# malQ – 4-alpha-glucanotransferase, Pseudomonas putida

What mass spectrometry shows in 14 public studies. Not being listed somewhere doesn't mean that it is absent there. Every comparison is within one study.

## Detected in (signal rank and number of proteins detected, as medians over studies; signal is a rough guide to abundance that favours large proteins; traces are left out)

  cultured cells | #780 of 2000 (13 studies, middle half 480 to 990)

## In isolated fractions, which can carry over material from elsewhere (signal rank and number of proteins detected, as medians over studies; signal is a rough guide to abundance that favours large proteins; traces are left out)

  cultured cells, membranes | #260 of 2400 (1 study)

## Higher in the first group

  2-aminoethylphosphonate as sole phosphorus source vs low phosphate [membrane-enriched fraction of cultured Pseudomonas putida BIRD-1 ΔaepXVW mutant cells]: 2× (n=3)
  fleQ deletion vs parent strain [engineered Pseudomonas putida KT2440 strain 2162 cells]: 2.2× (n=4)
  acetate vs glucose as carbon source [Pseudomonas putida KT2440 wild-type strain cultures]: 4.1× (n=3)

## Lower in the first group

  gacA deletion vs parent strain [engineered Pseudomonas putida KT2440 strain 2162 cells]: 9.8× (n=4)
  L-malate added to D-alanine vs D-alanine alone [engineered Pseudomonas putida KT2440 strain grown in M9 minimal medium]: 6.2× (n=3)
  acetate-evolved clone vs parental strain, both grown in 100 mM acetate [genome-reduced Pseudomonas putida KT2440 SEM1.4 cells grown on acetate minimal medium]: quantified only in Parental (n=4)
  gacA E197K and fabB L77P double mutant vs parental strain, both grown in 100 mM acetate [genome-reduced Pseudomonas putida KT2440 SEM1.4 cells grown on acetate minimal medium]: quantified only in Parental (n=4)